E3 ubiquitin-protein ligase Jade-2 (PHF15), Homo sapiens

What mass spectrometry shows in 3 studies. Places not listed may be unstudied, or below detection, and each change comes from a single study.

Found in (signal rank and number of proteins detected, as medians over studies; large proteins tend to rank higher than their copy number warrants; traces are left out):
SUM159PT cells  no. 4400 of 7200 (1 study)
T-ALL cells  no. 4700 of 7500 (1 study)
LM2 cells  no. 5100 of 7400 (1 study)